**MROH1 Maestro heat like repeat family member 1, Sus scrofa**

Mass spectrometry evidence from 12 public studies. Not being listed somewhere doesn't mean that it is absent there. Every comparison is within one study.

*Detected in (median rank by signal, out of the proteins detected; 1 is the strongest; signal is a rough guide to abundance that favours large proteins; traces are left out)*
• sperm	rank 730 of 1500 (2 studies, 270 to 1200)
• cerebral cortex	rank 1800 of 4600 (1 study)
• pituitary gland	rank 2300 of 6400 (1 study)
• breast	rank 1300 of 2200 (1 study)
• pancreatic ductal organoids	rank 2800 of 8300 (1 study)
• caudate nucleus	rank 2200 of 5100 (1 study)
• stomach fundus	rank 1600 of 2400 (1 study)
• lung	rank 2600 of 6100 (1 study)
• anterior pituitary cells	rank 2800 of 6400 (1 study)
• longissimus dorsi muscle	rank 2700 of 5100 (1 study)
• endometrium	rank 2900 of 5100 (1 study)
• pancreas	rank 4300 of 6900 (1 study)